Title: Polar metabolites of a Bacillus subtilis sodA mutant grown in LB, positive mode

sodA encodes the manganese-containing superoxide dismutase of Bacillus subtilis, the cell's main defence against superoxide. A strain lacking it was grown untreated in LB medium. Cell extracts made in cold acetonitrile, methanol and water were profiled by hydrophilic-interaction LC-MS.

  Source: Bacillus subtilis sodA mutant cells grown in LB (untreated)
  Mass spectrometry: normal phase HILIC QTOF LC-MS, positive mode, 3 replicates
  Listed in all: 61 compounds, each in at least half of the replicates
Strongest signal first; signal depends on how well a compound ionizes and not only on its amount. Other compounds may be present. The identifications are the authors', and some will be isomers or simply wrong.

  Leucine
  Phenylalanine
  Lysine
  Proline
  Urea
  Methionine
  Ornithine
  Hypoxanthine
  Histidine
  Valine
  Tyrosine
  Arginine
  Homoserine
  Threonine
  Guanine
  Tryptophan
  Aspartic acid
  O-Acetylhomoserine
  Acetylornithine
  Citrulline
  Nicotinic acid
  GABA
  2,6-Diaminopimelic acid
  Imidazole acetaldehyde
  Pyrrole-2-carboxylic acid
  N6-Acetyllysine
  N-Formylkynurenine
  N-Succinyl-2,6-diaminopimelic acid
  Adenine
  NAD+
  Methionine sulfoxide
  Galactosylglycerol
  Saccharopine
  N-Acetylglucosamine phosphate
  Propanoyl phosphate
  N-Acetylglucosamine
  Serine
  Guanosine
  Glyoxylic acid
  Ribose 5-phosphate
  Methylhistidine
  Erythrose 4-phosphate
  N-Formylmethionine
  S-Adenosylmethionine
  Mannosylglycerate
  4'-Phosphopantothenic acid
  ATP
  Anthranilic acid
  D-glycero-D-manno-heptose 7-phosphate
  5'-Methylthioadenosine
  dGTP
  cAMP
  Methylglyoxal
  Fucose 1-phosphate
  Glutathione disulfide
  N-Acetylglutamate 5-semialdehyde
  Fumaric acid
  Glucosamine 6-phosphate
  Dimethylmalic acid
  Glutathione
  Glyceraldehyde 3-phosphate or Dihydroxyacetone phosphate

Amino acids lead the list, headed by leucine and phenylalanine. Ornithine, citrulline and acetylornithine are also present, all from arginine metabolism. Differences in ionisation mean these intensities are not comparable amounts between compounds.